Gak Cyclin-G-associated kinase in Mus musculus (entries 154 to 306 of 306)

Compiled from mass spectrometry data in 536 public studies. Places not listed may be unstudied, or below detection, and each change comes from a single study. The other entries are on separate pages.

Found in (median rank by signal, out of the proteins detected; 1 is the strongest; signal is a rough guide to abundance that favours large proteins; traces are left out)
round spermatids | no. 2300 of 6100 (2 studies, 2100 to 2500)
femur | no. 2300 of 6200 (1 study)
mIMCD-3 cells | no. 2100 of 5100 (2 studies, 2000 to 2200)
MIN6 cells | no. 2200 of 5600 (2 studies, 1700 to 2700)
pancreatic cancer organoids | no. 2100 of 5100 (1 study)
CGR8 cells | no. 2300 of 6000 (1 study)
subcutaneous white adipose tissue | no. 2300 of 6100 (3 studies, 2200 to 3700)
hippocampal neurons | no. 2600 of 7300 (2 studies, 2100 to 3000)
nucleus accumbens | no. 2200 of 5400 (1 study)
spinal cord stem cell cultures | no. 2100 of 4900 (1 study)
oocytes | no. 1800 of 3600 (4 studies, 1000 to 2200)
Ba/F3 cells | no. 2200 of 5300 (2 studies, 1900 to 2500)
peritoneal mast cells | no. 2100 of 4700 (1 study)
anterior presomitic mesoderm | no. 2600 of 7500 (1 study)
Pfa1 cells | no. 1900 of 4100 (1 study)
spinal cord | no. 2200 of 5300 (2 studies)
Purkinje cells | no. 1600 of 2600 (1 study)
kidney tubules | no. 2400 of 6100 (2 studies, 2000 to 2800)
NCU10K cells | no. 1800 of 3600 (1 study)
kidney medullary cells | no. 2000 of 4200 (1 study)
brown adipose tissue | no. 2300 of 5300 (6 studies, 1100 to 3700)
BMA3.1A7 cells | no. 2300 of 5500 (1 study)
testis | no. 2500 of 6600 (6 studies, 1400 to 3200)
forebrain excitatory neurons | no. 2100 of 4700 (1 study)
posterior presomitic mesoderm | no. 2700 of 7400 (1 study)
olfactory bulb | no. 1900 of 3600 (3 studies, 1800 to 2100)
somites | no. 2800 of 7500 (1 study)
blood basophils | no. 1900 of 3700 (1 study)
sciatic nerve | no. 2700 of 7000 (3 studies, 2000 to 3100)
bone marrow pro/pre-B cells | no. 2100 of 4200 (1 study)
epididymal white adipose tissue | no. 2400 of 5500 (4 studies, 1600 to 3600)
gonadal white adipocytes | no. 2800 of 7600 (1 study)
pancreas | no. 2800 of 7400 (2 studies, 2300 to 3200)
embryonic cerebral cortex | no. 2500 of 6200 (2 studies, 2100 to 2900)
RAW264.7 cells | no. 2300 of 5100 (4 studies, 1500 to 2500)
cecum | no. 2100 of 4200 (1 study)
pelvis | no. 2600 of 6100 (1 study)
paw skin | no. 2700 of 6900 (2 studies, 2500 to 3000)
hippocampal graft (Homo sapiens with Mus musculus) | no. 2900 of 7600 (1 study)
adipose tissue | no. 2700 of 6500 (1 study)
preCFU-E bone marrow progenitors | no. 2200 of 4400 (1 study)
liver | no. 2500 of 5400 (59 studies, middle half 2000 to 2800)
stomach | no. 2900 of 7700 (3 studies, 1800 to 3400)
ventral tegmental area | no. 1900 of 3200 (1 study)
pluripotent stem cells | no. 2800 of 7000 (1 study)
NIH-3T3 cells | no. 2600 of 5700 (5 studies, 2200 to 3500)
Hoxb8-derived macrophages | no. 2200 of 4300 (1 study)
brain endothelial cells | no. 2400 of 4900 (4 studies, 2000 to 3100)
cortex | no. 2600 of 5400 (2 studies, 1500 to 3600)
cortical GFP-negative cells | no. 2400 of 4700 (1 study)
bone marrow-derived dendritic cells | no. 2000 of 3200 (1 study)
J774A.1 cells | no. 2700 of 5900 (1 study)
preMegE bone marrow progenitors | no. 2300 of 4200 (1 study)
lung | no. 2700 of 5800 (13 studies, middle half 1900 to 3100)
lung adenocarcinoma cells | no. 2600 of 5500 (1 study)
circle of Willis | no. 2200 of 4000 (1 study)
colon | no. 2200 of 3900 (9 studies, middle half 2000 to 2300)
small cell lung cancer cells | no. 2800 of 5700 (1 study)
granulosa cells | no. 2100 of 3200 (1 study)
heart | no. 3000 of 6500 (3 studies, 2800 to 4500)
ovary | no. 3100 of 6900 (2 studies, 2300 to 3900)
glomerular endothelial cells | no. 2400 of 4000 (1 study)
glomerulus | no. 2900 of 6100 (3 studies, 2300 to 3300)
nucleus pulposus | no. 2500 of 4300 (1 study)
embryonic stem cells | no. 2800 of 5300 (20 studies, middle half 2300 to 3000)
synovial fluid cells | no. 2100 of 3100 (1 study)
reprogrammed hepatocytes | no. 2400 of 3800 (1 study)
alveolar type 2 cells | no. 2400 of 3700 (1 study)
thoracic aorta | no. 3500 of 7900 (1 study)
pancreatic epithelial cells | no. 2900 of 5400 (1 study)
BV-2 cells | no. 3100 of 6200 (3 studies, 2000 to 3400)
T-cell blasts | no. 2600 of 4100 (1 study)
retinal progenitor cells | no. 2800 of 4700 (1 study)
left atrium | no. 3100 of 5500 (1 study)
cardiac outflow tract | no. 3300 of 6200 (1 study)
Hoxb8-derived neutrophils | no. 2600 of 3900 (1 study)
hematopoietic progenitor cells | no. 3400 of 6600 (1 study)
heart left ventricle | no. 2900 of 4700 (2 studies, 2700 to 3000)
primary hepatocytes | no. 3000 of 4900 (2 studies, 2800 to 3100)
inhibitory forebrain neurons | no. 2600 of 3800 (1 study)
calvaria | no. 2900 of 4600 (1 study)
right ventricle | no. 3100 of 5100 (1 study)
gastruloids | no. 3200 of 5000 (1 study)
marginal zone B cells | no. 3200 of 4900 (1 study)
splenic marginal zone B cells | no. 3200 of 4900 (1 study)
Neuro-2a cells | no. 3900 of 7200 (2 studies, 3600 to 4200)
right atrium | no. 3400 of 5500 (2 studies, 3200 to 3600)
left ventricle | no. 3300 of 4900 (1 study)
hepatoma cells | no. 4300 of 8600 (1 study)
diaphragm | no. 4000 of 6100 (1 study)

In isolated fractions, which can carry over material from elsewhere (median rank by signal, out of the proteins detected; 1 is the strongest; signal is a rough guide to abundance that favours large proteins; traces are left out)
cerebral cortex, synaptic fraction | no. 240 of 1700 (1 study)
cerebral cortex, synaptoneurosomes | no. 750 of 8600 (1 study)
brain endothelial cells, extracellular vesicles | no. 600 of 4900 (1 study)
hippocampus, cytosol | no. 1100 of 7800 (1 study)
hippocampus, FACS-sorted mossy fiber synaptosomes | no. 680 of 2400 (1 study)
cerebral cortex, synaptosomes | no. 1300 of 8100 (1 study)
intestinal organoids, mitochondria | no. 760 of 2700 (1 study)
cerebral cortex, cytosol | no. 1400 of 8200 (1 study)
striatum, synaptosomes | no. 1400 of 7800 (1 study)
liver, extracellular matrix | no. 830 of 2800 (1 study)
brain, synaptic vesicles | no. 900 of 3100 (1 study)
spinal cord, insoluble fraction | no. 1000 of 3800 (1 study)
hippocampus, synaptosomes | no. 1400 of 6600 (2 studies, 1300 to 1500)
bone marrow, cytoplasm | no. 1700 of 7300 (1 study)
C2C12 cells, cytoplasm | no. 1900 of 6900 (1 study)
kidney, nuclear extract | no. 2000 of 7200 (1 study)

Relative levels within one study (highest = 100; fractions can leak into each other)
thymus 100, spleen 60, lung 13
cultured microglia 100, BV-2 cells 48, microglia 32
brain 100, kidney 72, bone marrow 66, spleen 65, down to liver 40
fractions of neural stem cells: whole 100, nucleus 51, cytosol 47
fractions of 4T1 cells: large extracellular vesicles 100, small extracellular vesicles 74, blebbisomes 61, 2800 g pellet 54, down to motile vesicles 46

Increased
mouse embryonic stem cell-derived gastruloids | 120 h vs 0 h | 1.7-fold (n=3)
medium conditioned for 24 h by gonadal white adipose tissue adipocytes from high-fat-diet-fed mice | medium from Atg7 knockout adipocytes vs medium from wild type adipocytes, both on high-fat diet | 1.5-fold (n=4)
neutrophils differentiated from mouse Hoxb8 cells for 4 days vs mouse Hoxb8 cell-derived progenitors, before differentiation | day 4 neutrophils vs day 0 progenitors, control cells | 1.7-fold (n=3)
cultured mouse keratinocytes co-cultured with dermal fibroblasts | Foxn1 overexpression vs GFP control, both in hypoxia | 1.6-fold
mouse kidney medullary (KM) cells | ethanol vs untreated, in Bbs4 knockout cells | 2.5-fold (n=3)
polysome fraction from neocortex of CD-1 mice | E17 vs E15.5 | 4.2-fold (n=3)
mouse NIH-3T3 fibroblasts | valinomycin vs vehicle | quantified only in Valinomycin (n=3)
right ventricle of mice | Pkp2 conditional knockout vs control | 1.5-fold (n=5)

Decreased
primary B cells from mouse lymph nodes | activated vs naive | 1.5-fold (n=3)
cultured mouse cells with mutant ZNG1 vs cultured mouse cells with wild-type ZNG1 | ZNG1 mutant vs wild type, both with Beng50 | 1.8-fold (n=4)
mouse embryonic fibroblasts and early iPSC colonies during reprogramming with Yamanaka factors | CYLD-deficient vs wild-type, day 4 of reprogramming | 1.5-fold (n=3)
mouse E14Tg2a embryonic stem cells | serum/LIF steady state vs 2iL ground state | 1.6-fold (n=3)
mouse E14Tg2a embryonic stem cells | epiblast-like stem cells (72 h) vs 2iL ground state | 1.7-fold (n=3)
mouse E14Tg2a embryonic stem cells | 2iL to serum/LIF for 3 days vs 2iL | 1.8-fold (n=3)
mouse E14Tg2a embryonic stem cells | 2iL to serum/LIF for 7 days vs 2iL | 1.9-fold (n=3)
mouse embryonic fibroblast (MEF) cells | osmotic stress (sucrose 450 mosm/L, 24 h) vs control medium, both mock transfected | 1.9-fold (n=5)
allograft tumors of mouse melanoma cells grown in C57BL/6 mice | Ndufs4 knockout vs non-targeting control | 1.4-fold (n=4)
primary hepatocytes isolated from liver of adult male C57BL/6NTac mice and 2D-cultured vs liver of adult male C57BL/6NTac mice | 24 h 2D culture of primary hepatocytes vs whole liver | 1.6-fold (n=8)
synaptic membrane fraction from striatum of mice | glutamatergic neuron-specific Fbxo7 knockout vs wild type | 1.6-fold (n=3)
tears of adult female mice | corneal abrasion (18 h) vs basal, in Pax6+/+ mice | 2.1-fold (n=5)

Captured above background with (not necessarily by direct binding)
streptavidin pull-downs of biotinylated proteins from isolated cortical blood vessels of adult mice with astrocyte-specific AAV expression | astrocyte TurboID endfoot pull-down vs tdTomato control pull-down, both LPS-injected | quantified only in TurboID LPS (n=3)
anti-AP-2 alpha and control IgG immunoprecipitates from cerebellum of 8-week-old wild-type mice | AP-2 alpha immunoprecipitation vs control IgG immunoprecipitation | quantified only in AP-2 alpha IP (n=4)
streptavidin pull-downs of TurboID-biotinylated proteins from hippocampus-cortex of adult C57BL/6J mice expressing TurboID in neurons after 5 days of biotin in drinking water | BIN1 isoform 1-TurboID vs cytosolic TurboID proximity labeling | 2-fold (n=9)
streptavidin pull-downs of biotinylated proteins from mouse im-PSC-C2 pancreatic fibroblasts | BirA*-GIT1 proximity labelling vs BirA* alone | quantified only in GIT1 bait (n=3)
streptavidin pull-downs of biotinylated proteins from mouse im-PSC-C2 pancreatic fibroblasts | BirA*-LPP proximity labelling vs BirA* alone | quantified only in LPP bait (n=3)
streptavidin pull-downs of biotinylated proteins from mouse im-PSC-C2 pancreatic fibroblasts | BirA*-TRIP6 proximity labelling vs BirA* alone | quantified only in TRIP6 bait (n=3)
streptavidin pull-downs of APEX2-biotinylated proteins from the striatum of adult mice with Anxa1-Cre-targeted dopamine axons | Anxa1-Cre APEX2 pull-down vs Cre-negative control, Lrrk2 G2019S vehicle | 11-fold (n=3)

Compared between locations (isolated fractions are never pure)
extracellular vesicles from mouse 4T1 breast cancer cells | MoVes vs large EVs | 2.3-fold lower (n=3)
Mus musculus | isolated brain endothelial cells vs full brain tissue | 2.1-fold lower (n=4)
Mus musculus | GFP-positive interneurons vs GFP-negative cells, both sham | 1.7-fold lower (n=6)
Mus musculus | distal vs proximal colon epithelium | 2.2-fold lower (n=4)
Mus musculus | kidney vs brain | 1.4-fold lower (n=2)
Mus musculus | liver vs brain | 1.7-fold lower (n=2)
Mus musculus | mesangial cells vs endothelial cells | 1.5-fold lower (n=5)
mouse neural stem cells | nucleus vs whole cell input | 1.8-fold lower (n=4)
Mus musculus T-cell blasts | TIS vs parental cell lysate | 2.8-fold higher (n=3)

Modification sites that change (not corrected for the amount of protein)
S16 phosphorylation (Q99KY4): mouse 3T3-L1 adipocytes differentiated in culture | antimycin A vs untreated, both insulin-stimulated | 6.4-fold higher (n=4)
S2 phosphorylation (Q99KY4): mouse 3T3-L1 adipocytes differentiated in culture | insulin (100 nM, 10 min) vs no insulin, in MPQ-treated cells | quantified only in MPQ insulin (n=4)
S6 phosphorylation (Q99KY4): mouse 3T3-L1 adipocytes differentiated in culture | dexamethasone vs untreated, both insulin-stimulated | 2.7-fold lower (n=4)
S73 phosphorylation (Q99KY4): mouse Ba/F3 pro-B cells expressing JAK2 | JAK2 V617F vs wild-type JAK2, both untreated | quantified only in V617F untreated (n=4)
Y401 phosphotyrosine (Q99KY4): mouse NMuMG mammary epithelial cells stably expressing the indicated construct | Fgfr2 lacking exon 18 vs full-length Fgfr2 | 1.6-fold lower (n=3)